XP_020938452.1 (dipeptidyl peptidase 3 isoform X3), Sus scrofa

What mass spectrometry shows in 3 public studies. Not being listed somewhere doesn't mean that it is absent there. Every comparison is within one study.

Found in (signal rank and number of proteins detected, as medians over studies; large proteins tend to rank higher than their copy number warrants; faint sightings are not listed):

- muscle satellite cells  no. 640 of 2700 (1 study)
- skeletal muscle (thigh)  no. 860 of 1700 (1 study)
- skeletal muscle (upper arm)  no. 880 of 1600 (1 study)
- skeletal muscle  no. 950 of 1800 (2 studies, 890 to 1000)

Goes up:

- DMD exon 52 deletion vs wild type, younger than 1 week, in skeletal muscle of domestic pigs: 1.8× (n=4)